Title: Heat stress and the mature pollen proteome of upland cotton (Gossypium hirsutum)

Upland cotton plants were exposed to a day/night regime of 38/28 °C during pollen development, and mature pollen collected at anthesis was compared with pollen from plants kept at control temperature. High temperature is a major cause of pollen failure and lost yield in crops.

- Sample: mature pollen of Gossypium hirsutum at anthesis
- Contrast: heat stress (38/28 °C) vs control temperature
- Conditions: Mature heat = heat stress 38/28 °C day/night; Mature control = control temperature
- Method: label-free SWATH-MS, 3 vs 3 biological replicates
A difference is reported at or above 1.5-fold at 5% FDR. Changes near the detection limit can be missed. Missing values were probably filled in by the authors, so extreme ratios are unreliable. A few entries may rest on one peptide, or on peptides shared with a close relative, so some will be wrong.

Of 4495 proteins compared, 3 were higher and 2 lower in “Mature heat” than in “Mature control”.

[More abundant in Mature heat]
symbol,protein name,fold,same direction in
LOC107886419,Pathogenesis-related thaumatin-like protein 3.5,20-fold,3/3
LOC107923615,"15.7 kDa heat shock protein, peroxisomal",6.5-fold,3/3
LOC107890513,peptidylprolyl isomerase,2.5-fold,3/3

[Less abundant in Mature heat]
gene name,protein,fold,same direction in
LOC107959036,protein disulfide-isomerase,7.2-fold,3/3
LOC107918283,Uncharacterized protein LOC107918283,6-fold,3/3

Few proteins pass the strict test. A thaumatin-like pathogenesis-related protein and a peroxisomal 15.7 kDa small heat shock protein are higher after heat, consistent with a stress response, while a protein disulfide-isomerase is lower.